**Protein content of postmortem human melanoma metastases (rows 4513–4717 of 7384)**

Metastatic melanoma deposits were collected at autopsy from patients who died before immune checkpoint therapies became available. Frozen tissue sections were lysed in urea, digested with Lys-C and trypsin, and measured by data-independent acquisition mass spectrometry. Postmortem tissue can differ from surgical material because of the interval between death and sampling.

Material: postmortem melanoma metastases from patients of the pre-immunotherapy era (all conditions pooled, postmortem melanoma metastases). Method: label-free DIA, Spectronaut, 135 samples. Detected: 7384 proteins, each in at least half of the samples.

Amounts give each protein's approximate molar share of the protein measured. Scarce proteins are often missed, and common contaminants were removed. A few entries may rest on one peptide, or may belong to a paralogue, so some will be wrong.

| Rank | Gene | Amount (ppm) | Detected in |
| --- | --- | --- | --- |
| 4513 | VCPIP1 | 25 | 134/135 |
| 4514 | NELFE | 25 | 121/135 |
| 4515 | MBD2 | 25 | 118/135 |
| 4516 | MAN1A1 | 25 | 122/135 |
| 4517 | ECHDC3 | 25 | 118/135 |
| 4518 | FOXK2 | 25 | 103/135 |
| 4519 | GDAP2 | 25 | 122/135 |
| 4520 | MRPS18A | 25 | 119/135 |
| 4521 | WASHC3 | 25 | 131/135 |
| 4522 | SPPL2A | 25 | 110/135 |
| 4523 | TFB2M | 25 | 126/135 |
| 4524 | INPP5K | 25 | 135/135 |
| 4525 | CALCOCO1 | 25 | 111/135 |
| 4526 | F12 | 25 | 135/135 |
| 4527 | CNNM4 | 25 | 88/135 |
| 4528 | AKR1C2 | 25 | 85/135 |
| 4529 | COQ6 | 25 | 125/135 |
| 4530 | COMMD9 | 25 | 135/135 |
| 4531 | NRBP2 | 25 | 123/135 |
| 4532 | CYP20A1 | 25 | 134/135 |
| 4533 | MMP9 | 25 | 124/135 |
| 4534 | MVK | 25 | 124/135 |
| 4535 | RCC1L | 25 | 120/135 |
| 4536 | FAM50B | 25 | 84/135 |
| 4537 | FSTL1 | 25 | 128/135 |
| 4538 | LYSMD2 | 25 | 111/135 |
| 4539 | PIGR | 25 | 114/135 |
| 4540 | MYO9A | 25 | 119/135 |
| 4541 | IRF3 | 25 | 125/135 |
| 4542 | MATN2 | 25 | 109/135 |
| 4543 | CCDC9 | 25 | 135/135 |
| 4544 | HMG20A | 25 | 117/135 |
| 4545 | MCEMP1 | 25 | 92/135 |
| 4546 | TMA16 | 25 | 96/135 |
| 4547 | BCAT1 | 25 | 126/135 |
| 4548 | IREB2 | 25 | 135/135 |
| 4549 | CTDNEP1 | 25 | 109/135 |
| 4550 | MTM1 | 25 | 135/135 |
| 4551 | BDP1 | 25 | 132/135 |
| 4552 | VSIG4 | 24 | 133/135 |
| 4553 | MRPS25 | 24 | 127/135 |
| 4554 | MAGEA8 | 24 | 69/135 |
| 4555 | RIPOR1 | 24 | 133/135 |
| 4556 | JTB | 24 | 75/135 |
| 4557 | SCOC | 24 | 119/135 |
| 4558 | DYM | 24 | 119/135 |
| 4559 | AFDN | 24 | 131/135 |
| 4560 | PPP2R5E | 24 | 134/135 |
| 4561 | MYO6 | 24 | 135/135 |
| 4562 | MSMO1 | 24 | 116/135 |
| 4563 | SEC11C | 24 | 128/135 |
| 4564 | PTDSS2 | 24 | 126/135 |
| 4565 | OPTN | 24 | 135/135 |
| 4566 | GATAD2B | 24 | 126/135 |
| 4567 | TBC1D13 | 24 | 134/135 |
| 4568 | CYGB | 24 | 131/135 |
| 4569 | PRPF39 | 24 | 122/135 |
| 4570 | ERCC3 | 24 | 121/135 |
| 4571 | DHX36 | 24 | 134/135 |
| 4572 | THUMPD3 | 24 | 130/135 |
| 4573 | FAM91A1 | 24 | 135/135 |
| 4574 | PPIC | 24 | 129/135 |
| 4575 | PLAUR | 24 | 91/135 |
| 4576 | PHKB | 24 | 126/135 |
| 4577 | ZC3H7A | 24 | 129/135 |
| 4578 | CERT1 | 24 | 135/135 |
| 4579 | GPAT4 | 24 | 128/135 |
| 4580 | PDK1 | 24 | 127/135 |
| 4581 | ATP2C1 | 24 | 134/135 |
| 4582 | SPTLC2 | 24 | 133/135 |
| 4583 | TMEM256 | 24 | 129/135 |
| 4584 | OSBPL10 | 24 | 130/135 |
| 4585 | MRI1 | 24 | 132/135 |
| 4586 | PCYOX1L | 24 | 124/135 |
| 4587 | MT1E | 24 | 122/135 |
| 4588 | TMEM201 | 24 | 129/135 |
| 4589 | DNAJB12 | 24 | 129/135 |
| 4590 | SEC24B | 24 | 135/135 |
| 4591 | LPGAT1 | 24 | 134/135 |
| 4592 | SMARCA4 | 24 | 132/135 |
| 4593 | TMEM164 | 24 | 115/135 |
| 4594 | TLN2 | 24 | 134/135 |
| 4595 | MTHFD1L | 24 | 132/135 |
| 4596 | ECM2 | 24 | 118/135 |
| 4597 | SMAP1 | 24 | 126/135 |
| 4598 | ARID1B | 24 | 115/135 |
| 4599 | LOXL2 | 24 | 106/135 |
| 4600 | NOL7 | 24 | 108/135 |
| 4601 | KLHDC8B | 24 | 116/135 |
| 4602 | SLC44A1 | 24 | 134/135 |
| 4603 | FBXO3 | 24 | 125/135 |
| 4604 | CLEC11A | 24 | 103/135 |
| 4605 | NRP1 | 24 | 133/135 |
| 4606 | ERLEC1 | 24 | 135/135 |
| 4607 | PARP9 | 24 | 135/135 |
| 4608 | CDH1 | 24 | 117/135 |
| 4609 | MRPL23 | 24 | 123/135 |
| 4610 | POLR2F | 24 | 74/135 |
| 4611 | SIRT2 | 24 | 134/135 |
| 4612 | TTC38 | 24 | 135/135 |
| 4613 | TRAPPC2/TRAPPC2B | 24 | 123/135 |
| 4614 | RCHY1 | 24 | 103/135 |
| 4615 | IGF2BP1 | 24 | 81/135 |
| 4616 | ITGB4 | 24 | 89/135 |
| 4617 | DHRS11 | 24 | 120/135 |
| 4618 | RCOR1 | 24 | 125/135 |
| 4619 | BLOC1S2 | 24 | 124/135 |
| 4620 | SELENOW | 24 | 117/135 |
| 4621 | PHF10 | 24 | 99/135 |
| 4622 | RANBP9 | 24 | 128/135 |
| 4623 | IL18 | 24 | 125/135 |
| 4624 | RSF1 | 24 | 131/135 |
| 4625 | PPIP5K1 | 24 | 112/135 |
| 4626 | SHC1 | 24 | 135/135 |
| 4627 | PANK4 | 24 | 135/135 |
| 4628 | MTHFS | 24 | 118/135 |
| 4629 | BORCS7 | 24 | 110/135 |
| 4630 | RRP15 | 24 | 118/135 |
| 4631 | SYK | 24 | 126/135 |
| 4632 | LEMD3 | 24 | 134/135 |
| 4633 | NUP188 | 24 | 135/135 |
| 4634 | ITPK1 | 24 | 120/135 |
| 4635 | TSC22D2 | 24 | 126/135 |
| 4636 | PKN1 | 24 | 134/135 |
| 4637 | GTF2H5 | 24 | 99/135 |
| 4638 | NAB2 | 24 | 118/135 |
| 4639 | NGDN | 24 | 111/135 |
| 4640 | RBM22 | 24 | 124/135 |
| 4641 | STRIP1 | 24 | 125/135 |
| 4642 | VPS13A | 24 | 135/135 |
| 4643 | PPP1R21 | 24 | 135/135 |
| 4644 | RAB4B | 24 | 126/135 |
| 4645 | TBC1D5 | 24 | 135/135 |
| 4646 | VWA8 | 24 | 127/135 |
| 4647 | RIGI | 24 | 131/135 |
| 4648 | ASPM | 24 | 134/135 |
| 4649 | TAF10 | 24 | 127/135 |
| 4650 | NAA30 | 24 | 100/135 |
| 4651 | CES2 | 24 | 116/135 |
| 4652 | RNF213 | 24 | 135/135 |
| 4653 | SLC29A1 | 23 | 135/135 |
| 4654 | DDX60L | 23 | 96/135 |
| 4655 | TMTC3 | 23 | 134/135 |
| 4656 | UTP6 | 23 | 124/135 |
| 4657 | TMEM9B | 23 | 116/135 |
| 4658 | RPTOR | 23 | 133/135 |
| 4659 | ADAM17 | 23 | 129/135 |
| 4660 | STK38L | 23 | 128/135 |
| 4661 | ANKRD28 | 23 | 135/135 |
| 4662 | NOL9 | 23 | 126/135 |
| 4663 | STAT5B | 23 | 134/135 |
| 4664 | LIN52 | 23 | 74/135 |
| 4665 | NELFCD | 23 | 127/135 |
| 4666 | MINDY3 | 23 | 127/135 |
| 4667 | TPRKB | 23 | 135/135 |
| 4668 | AHCYL2 | 23 | 129/135 |
| 4669 | USP40 | 23 | 126/135 |
| 4670 | MRPS33 | 23 | 107/135 |
| 4671 | MPZL1 | 23 | 118/135 |
| 4672 | DHX57 | 23 | 120/135 |
| 4673 | IGLV2-14 | 23 | 95/135 |
| 4674 | AAR2 | 23 | 126/135 |
| 4675 | MZB1 | 23 | 106/135 |
| 4676 | FABP7 | 23 | 74/135 |
| 4677 | TBC1D17 | 23 | 135/135 |
| 4678 | PALS2 | 23 | 129/135 |
| 4679 | MEAK7 | 23 | 134/135 |
| 4680 | RNASE3 | 23 | 104/135 |
| 4681 | ITPR3 | 23 | 131/135 |
| 4682 | PAF1 | 23 | 131/135 |
| 4683 | ANO6 | 23 | 135/135 |
| 4684 | YAP1 | 23 | 129/135 |
| 4685 | TBCE | 23 | 127/135 |
| 4686 | SLC30A6 | 23 | 115/135 |
| 4687 | HELB | 23 | 127/135 |
| 4688 | LOXL3 | 23 | 89/135 |
| 4689 | DPF2 | 23 | 130/135 |
| 4690 | KRI1 | 23 | 131/135 |
| 4691 | PIP4P1 | 23 | 130/135 |
| 4692 | SCYL2 | 23 | 135/135 |
| 4693 | CTCF | 23 | 131/135 |
| 4694 | KMT2B | 23 | 94/135 |
| 4695 | ATG4B | 23 | 134/135 |
| 4696 | PCM1 | 23 | 129/135 |
| 4697 | RNF123 | 23 | 132/135 |
| 4698 | LARP4B | 23 | 120/135 |
| 4699 | GHDC | 23 | 135/135 |
| 4700 | TTC27 | 23 | 124/135 |
| 4701 | SLC66A2 | 23 | 118/135 |
| 4702 | YIPF3 | 23 | 122/135 |
| 4703 | CCDC157 | 23 | 96/135 |
| 4704 | PPAN | 23 | 128/135 |
| 4705 | PRKD2 | 23 | 126/135 |
| 4706 | UTP4 | 23 | 123/135 |
| 4707 | OXR1 | 23 | 131/135 |
| 4708 | CNOT7 | 23 | 125/135 |
| 4709 | EXOSC10 | 23 | 132/135 |
| 4710 | MTMR9 | 23 | 130/135 |
| 4711 | CHMP7 | 23 | 124/135 |
| 4712 | DNAAF5 | 23 | 131/135 |
| 4713 | PUM1 | 23 | 130/135 |
| 4714 | KHNYN | 23 | 83/135 |
| 4715 | SUSD2 | 23 | 132/135 |
| 4716 | IFIT3 | 23 | 131/135 |
| 4717 | PRUNE1 | 23 | 133/135 |